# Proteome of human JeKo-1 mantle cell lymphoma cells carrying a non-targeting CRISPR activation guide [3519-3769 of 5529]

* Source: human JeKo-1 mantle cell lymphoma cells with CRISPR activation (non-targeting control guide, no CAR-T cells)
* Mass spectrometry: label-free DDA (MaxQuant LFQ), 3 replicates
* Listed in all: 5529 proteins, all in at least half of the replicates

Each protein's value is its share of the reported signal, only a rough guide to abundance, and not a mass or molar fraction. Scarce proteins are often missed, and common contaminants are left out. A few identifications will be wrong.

gene name	description	amount (ppm)	detected in
FABP3	Fatty acid-binding protein, heart	14	3/3
PTPRCAP	Protein tyrosine phosphatase receptor type C-associated protein	14	3/3
CD37	Leukocyte antigen CD37	14	3/3
COQ9	Ubiquinone biosynthesis protein COQ9, mitochondrial	14	3/3
SMAD5/SMAD1	Mothers against decapentaplegic homolog 5	14	3/3
CERS2	Ceramide synthase 2	14	3/3
DCAF16	DDB1- and CUL4-associated factor 16	14	3/3
ABAT	4-aminobutyrate aminotransferase, mitochondrial	14	3/3
SLC29A1	Equilibrative nucleoside transporter 1	14	3/3
EIF4EBP1	Eukaryotic translation initiation factor 4E-binding protein 1	14	3/3
GLB1	Beta-galactosidase	14	3/3
GTPBP10	GTP-binding protein 10	14	3/3
STX12	Syntaxin-12	14	3/3
FNBP4	Formin-binding protein 4	14	3/3
RAB5A	Ras-related protein Rab-5A	14	3/3
MEAK7	MTOR-associated protein MEAK7	14	3/3
MSTO1	Protein misato homolog 1	13	3/3
FADS1	Acyl-CoA (8-3)-desaturase	13	3/3
CYP51A1	Lanosterol 14-alpha demethylase	13	3/3
TM9SF2	Transmembrane 9 superfamily member 2	13	3/3
ERCC3	General transcription and DNA repair factor IIH helicase/translocase subunit XPB	13	3/3
UGT8	2-hydroxyacylsphingosine 1-beta-galactosyltransferase	13	3/3
BCKDHB	2-oxoisovalerate dehydrogenase subunit beta, mitochondrial	13	3/3
EIF4E2	Eukaryotic translation initiation factor 4E type 2	13	3/3
GPATCH11	G patch domain-containing protein 11	13	3/3
ARMC8	Armadillo repeat-containing protein 8	13	3/3
GALNT7	N-acetylgalactosaminyltransferase 7	13	3/3
ZNF428	Zinc finger protein 428	13	3/3
MAP2K3	Dual specificity mitogen-activated protein kinase kinase 3	13	3/3
MLYCD	Malonyl-CoA decarboxylase, mitochondrial	13	3/3
ETFDH	Electron transfer flavoprotein-ubiquinone oxidoreductase, mitochondrial	13	3/3
FBXW9	F-box/WD repeat-containing protein 9	13	3/3
DNMT3A	DNA (cytosine-5)-methyltransferase 3A	13	3/3
PINX1	PIN2/TERF1-interacting telomerase inhibitor 1	13	3/3
SQOR	Sulfide:quinone oxidoreductase, mitochondrial	13	3/3
DNAJA3	DnaJ homolog subfamily A member 3, mitochondrial	13	3/3
CDCA8	Borealin	13	3/3
MED12	Mediator of RNA polymerase II transcription subunit 12	13	3/3
NKTR	NK-tumor recognition protein	13	3/3
SCRN2	Secernin-2	13	3/3
GALNT2	Polypeptide N-acetylgalactosaminyltransferase 2	13	3/3
DAP	Death-associated protein 1	13	3/3
MYD88	Myeloid differentiation primary response protein MyD88	13	3/3
UQCC1	Ubiquinol-cytochrome c reductase complex assembly factor 1	13	3/3
ADA	Adenosine deaminase	13	3/3
MRPS14	Small ribosomal subunit protein uS14m	13	3/3
CENPA	Histone H3-like centromeric protein A	13	3/3
GID8	Glucose-induced degradation protein 8 homolog	13	3/3
POGLUT1	Protein O-glucosyltransferase 1	13	3/3
GAS7	Growth arrest-specific protein 7	13	3/3
CREG1	Protein CREG1	13	3/3
CTPS2	CTP synthase 2	13	3/3
SRFBP1	Serum response factor-binding protein 1	13	3/3
CTSB	Cathepsin B	13	3/3
NUDT16	U8 snoRNA-decapping enzyme	13	3/3
CBLL1	E3 ubiquitin-protein ligase Hakai	13	3/3
GATD1	Glutamine amidotransferase-like class 1 domain-containing protein 1	13	3/3
CAND2	Cullin-associated NEDD8-dissociated protein 2	13	3/3
TMEM63B	Mechanosensitive cation channel TMEM63B	13	2/3
UNC119B	Protein unc-119 homolog B	13	3/3
ERI1	3'-5' exoribonuclease 1	13	3/3
GCFC2	Intron Large complex component GCFC2	13	3/3
USP8	Ubiquitin carboxyl-terminal hydrolase 8	13	3/3
GRN	Progranulin	13	3/3
SDE2	Splicing regulator SDE2	13	3/3
INTS10	Integrator complex subunit 10	13	3/3
SLX9	Ribosome biogenesis protein SLX9 homolog	13	3/3
VCPIP1	Deubiquitinating protein VCPIP1	13	3/3
UBXN6	UBX domain-containing protein 6	13	3/3
TONSL	Tonsoku-like protein	13	3/3
BNIP1	Vesicle transport protein SEC20	13	3/3
MYO9B	Unconventional myosin-IXb	13	3/3
FCF1	rRNA-processing protein FCF1 homolog	13	3/3
SIRT5	NAD-dependent protein deacylase sirtuin-5, mitochondrial	13	3/3
SPAG7	Sperm-associated antigen 7	13	3/3
MFF	Mitochondrial fission factor	13	3/3
GTF2H2C/GTF2H2	General transcription factor IIH subunit 2-like protein	13	3/3
GTF2E1	General transcription factor IIE subunit 1	13	3/3
GINS3	DNA replication complex GINS protein PSF3	13	3/3
PPT1	Palmitoyl-protein thioesterase 1	13	3/3
CBX4	E3 SUMO-protein ligase CBX4	13	3/3
MRPL23	Large ribosomal subunit protein uL23m	13	3/3
NGLY1	Peptide-N(4)-(N-acetyl-beta-glucosaminyl)asparagine amidase	13	3/3
FBXW11	F-box/WD repeat-containing protein 11	13	3/3
DMD	Dystrophin	13	3/3
HPCAL1	Hippocalcin-like protein 1	13	3/3
BRD7	Bromodomain-containing protein 7	13	3/3
RP9	Retinitis pigmentosa 9 protein	13	3/3
TIMELESS	Protein timeless homolog	13	3/3
TOLLIP	Toll-interacting protein	13	3/3
ACOX3	Peroxisomal acyl-coenzyme A oxidase 3	13	3/3
MIS18A	Protein Mis18-alpha	13	3/3
STK38	Serine/threonine-protein kinase 38	13	3/3
MAN1A1	Mannosyl-oligosaccharide 1,2-alpha-mannosidase IA	13	3/3
RAD1	Cell cycle checkpoint protein RAD1	13	3/3
MCCC1	Methylcrotonoyl-CoA carboxylase subunit alpha, mitochondrial	13	3/3
DYM	Dymeclin	13	3/3
GCSH	Glycine cleavage system H protein, mitochondrial	13	3/3
PSMG4	Proteasome assembly chaperone 4	13	3/3
ZC3H13	Zinc finger CCCH domain-containing protein 13	13	3/3
TOR1AIP2	Torsin-1A-interacting protein 2	12	3/3
SLC12A2	Solute carrier family 12 member 2	12	3/3
CIZ1	Cip1-interacting zinc finger protein	12	3/3
CBX8	Chromobox protein homolog 8	12	3/3
PSMG3	Proteasome assembly chaperone 3	12	3/3
ABCC1	Multidrug resistance-associated protein 1	12	3/3
CENPX	Centromere protein X	12	3/3
NECAP2	Adaptin ear-binding coat-associated protein 2	12	3/3
IRF8	Interferon regulatory factor 8	12	3/3
SLC25A10	Mitochondrial dicarboxylate carrier	12	3/3
OAS1	2'-5'-oligoadenylate synthase 1	12	3/3
SLK	STE20-like serine/threonine-protein kinase	12	3/3
KYNU	Kynureninase	12	3/3
SLC25A24	Mitochondrial adenyl nucleotide antiporter SLC25A24	12	3/3
CAB39L	Calcium-binding protein 39-like	12	3/3
ZMYM4	Zinc finger MYM-type protein 4	12	3/3
DRG2	Developmentally-regulated GTP-binding protein 2	12	3/3
POLR1F	DNA-directed RNA polymerase I subunit RPA43	12	3/3
DENND10/DENND10P1	DENN domain-containing protein 10	12	3/3
HEXB	Beta-hexosaminidase subunit beta	12	3/3
SCAF1	Splicing factor, arginine/serine-rich 19	12	3/3
TMEM205	Transmembrane protein 205	12	2/3
METAP2	Methionine aminopeptidase 2	12	3/3
BAG3	BAG family molecular chaperone regulator 3	12	3/3
PRKAA1	5'-AMP-activated protein kinase catalytic subunit alpha-1	12	3/3
RFX1	MHC class II regulatory factor RFX1	12	3/3
BST2	Bone marrow stromal antigen 2	12	3/3
GLTP	Glycolipid transfer protein	12	3/3
DTNBP1	Dysbindin	12	3/3
NDUFAF7	Protein arginine methyltransferase NDUFAF7, mitochondrial	12	3/3
EIF4EBP2	Eukaryotic translation initiation factor 4E-binding protein 2	12	3/3
ADD3	Gamma-adducin	12	3/3
XPC	DNA repair protein complementing XP-C cells	12	3/3
CNOT11	CCR4-NOT transcription complex subunit 11	12	3/3
ECSIT	Evolutionarily conserved signaling intermediate in Toll pathway, mitochondrial	12	3/3
MED20	Mediator of RNA polymerase II transcription subunit 20	12	3/3
FNTB	Protein farnesyltransferase subunit beta	12	3/3
THAP12	52 kDa repressor of the inhibitor of the protein kinase	12	3/3
ATP6V1G1	V-type proton ATPase subunit G 1	12	3/3
ZNF384	Zinc finger protein 384	12	3/3
NME7	Nucleoside diphosphate kinase homolog 7	12	3/3
GON7	EKC/KEOPS complex subunit GON7	12	3/3
TMEM70	Transmembrane protein 70, mitochondrial	12	3/3
CNOT3	CCR4-NOT transcription complex subunit 3	12	3/3
INF2	Inverted formin-2	12	3/3
ACSL5	Long-chain-fatty-acid--CoA ligase 5	12	3/3
UCKL1	Uridine-cytidine kinase-like 1	12	3/3
MED1	Mediator of RNA polymerase II transcription subunit 1	12	3/3
TRPT1	tRNA 2'-phosphotransferase 1	12	3/3
USP13	Ubiquitin carboxyl-terminal hydrolase 13	12	3/3
FCHSD2	F-BAR and double SH3 domains protein 2	12	3/3
ARID4B	AT-rich interactive domain-containing protein 4B	12	3/3
TBC1D10B	TBC1 domain family member 10B	12	3/3
PPP4R1	Serine/threonine-protein phosphatase 4 regulatory subunit 1	12	3/3
IAH1	Isoamyl acetate-hydrolyzing esterase 1 homolog	12	3/3
ZNF346	Zinc finger protein 346	12	3/3
RASSF6	Ras association domain-containing protein 6	12	3/3
ASL	Argininosuccinate lyase	12	3/3
TRIM24	Transcription intermediary factor 1-alpha	12	3/3
SNX8	Sorting nexin-8	12	3/3
SLC4A2	Anion exchange protein 2	12	3/3
FHOD1	FH1/FH2 domain-containing protein 1	12	3/3
TBC1D22B	TBC1 domain family member 22B	12	3/3
DMAP1	DNA methyltransferase 1-associated protein 1	12	3/3
CXCR4	C-X-C chemokine receptor type 4	12	3/3
MRPS28	Small ribosomal subunit protein bS1m	12	3/3
RIPOR2	Rho family-interacting cell polarization regulator 2	12	3/3
MAP7D1	MAP7 domain-containing protein 1	12	3/3
WBP2	WW domain-binding protein 2	12	3/3
ABT1	Activator of basal transcription 1	12	3/3
BRAT1	Integrator complex assembly factor BRAT1	12	3/3
PAXX	Protein PAXX	12	3/3
RPS6KB1	Ribosomal protein S6 kinase beta-1	12	3/3
ARL8A	ADP-ribosylation factor-like protein 8A	12	3/3
MAP4K2	Mitogen-activated protein kinase kinase kinase kinase 2	12	3/3
CACTIN	Splicing factor Cactin	12	3/3
IFT25	Intraflagellar transport protein 25 homolog	12	3/3
BCL7A	B-cell CLL/lymphoma 7 protein family member A	12	3/3
LYPLAL1	Lysophospholipase-like protein 1	12	3/3
TNKS1BP1	182 kDa tankyrase-1-binding protein	12	3/3
UBE2G2	Ubiquitin-conjugating enzyme E2 G2	12	3/3
HMMR	Hyaluronan mediated motility receptor	12	3/3
AKAP17A	A-kinase anchor protein 17A	12	3/3
SYNRG	Synergin gamma	12	3/3
TMEM11	Transmembrane protein 11, mitochondrial	12	3/3
RNF214	RING finger protein 214	12	3/3
TOM1	Target of Myb1 membrane trafficking protein	12	3/3
INIP	SOSS complex subunit C	12	3/3
ANAPC4	Anaphase-promoting complex subunit 4	12	3/3
FASTKD2	FAST kinase domain-containing protein 2, mitochondrial	12	3/3
GLA	Alpha-galactosidase A	12	3/3
SPRYD4	SPRY domain-containing protein 4	12	3/3
ENDOD1	Endonuclease domain-containing 1 protein	12	3/3
SCAMP2	Secretory carrier-associated membrane protein 2	12	3/3
POLR3D	DNA-directed RNA polymerase III subunit RPC4	12	3/3
NDUFV3	NADH dehydrogenase [ubiquinone] flavoprotein 3, mitochondrial	12	3/3
NSMCE4A	Non-structural maintenance of chromosomes element 4 homolog A	12	3/3
FUCA1	Tissue alpha-L-fucosidase	11	3/3
IRF7	Interferon regulatory factor 7	11	3/3
COLGALT1	Procollagen galactosyltransferase 1	11	3/3
NMT2	Glycylpeptide N-tetradecanoyltransferase 2	11	3/3
INSR	Insulin receptor	11	3/3
DGKZ	Diacylglycerol kinase zeta	11	3/3
PRC1	Protein regulator of cytokinesis 1	11	3/3
STX16	Syntaxin-16	11	3/3
MRPL17	Large ribosomal subunit protein bL17m	11	3/3
NCOA7	Nuclear receptor coactivator 7	11	3/3
WDR89	WD repeat-containing protein 89	11	3/3
USP18	Ubl carboxyl-terminal hydrolase 18	11	3/3
SEPHS2	Selenide, water dikinase 2	11	3/3
RNF138	E3 ubiquitin-protein ligase RNF138	11	3/3
RANBP10	Ran-binding protein 10	11	3/3
DNAJC19	Mitochondrial import inner membrane translocase subunit TIM14	11	3/3
SGPL1	Sphingosine-1-phosphate lyase 1	11	3/3
NKAPD1	Uncharacterized protein NKAPD1	11	3/3
PTPN9	Tyrosine-protein phosphatase non-receptor type 9	11	3/3
MED22	Mediator of RNA polymerase II transcription subunit 22	11	3/3
CDK13	Cyclin-dependent kinase 13	11	3/3
ZNF787	Zinc finger protein 787	11	3/3
MRPS10	Small ribosomal subunit protein uS10m	11	3/3
SINHCAF	SIN3-HDAC complex-associated factor	11	3/3
ACAP2	Arf-GAP with coiled-coil, ANK repeat and PH domain-containing protein 2	11	3/3
CEP97	Centrosomal protein of 97 kDa	11	3/3
TMED3	Transmembrane emp24 domain-containing protein 3	11	3/3
GOLGA5	Golgin subfamily A member 5	11	3/3
ACOX1	Peroxisomal acyl-coenzyme A oxidase 1	11	3/3
C8orf33	UPF0488 protein C8orf33	11	3/3
RDH13	Retinol dehydrogenase 13	11	3/3
CTU2	Cytoplasmic tRNA 2-thiolation protein 2	11	3/3
HDAC3	Histone deacetylase 3	11	3/3
DDHD1	Phospholipase DDHD1	11	3/3
EPHX2	Bifunctional epoxide hydrolase 2	11	3/3
GMEB2	Glucocorticoid modulatory element-binding protein 2	11	3/3
WEE1	Wee1-like protein kinase	11	3/3
YTHDC2	3'-5' RNA helicase YTHDC2	11	3/3
CCDC25	Coiled-coil domain-containing protein 25	11	3/3
ZFAND1	AN1-type zinc finger protein 1	11	3/3
BLOC1S2	Biogenesis of lysosome-related organelles complex 1 subunit 2	11	3/3
SMG8	Nonsense-mediated mRNA decay factor SMG8	11	3/3
KBTBD4	Kelch repeat and BTB domain-containing protein 4	11	3/3
TMEM43	Transmembrane protein 43	11	3/3
ZNF106	Zinc finger protein 106	11	3/3
PHACTR4	Phosphatase and actin regulator 4	11	3/3
EIF4G3	Eukaryotic translation initiation factor 4 gamma 3	11	3/3
TAF1	Transcription initiation factor TFIID subunit 1	11	3/3
ALDH3A2	Aldehyde dehydrogenase family 3 member A2	11	3/3
CFAP298	Cilia- and flagella-associated protein 298	11	3/3
SLC2A1	Solute carrier family 2, facilitated glucose transporter member 1	11	3/3
GSK3B	Glycogen synthase kinase-3 beta	11	3/3
PRDM2	PR domain zinc finger protein 2	11	3/3
BUB1B	Mitotic checkpoint serine/threonine-protein kinase BUB1 beta	11	3/3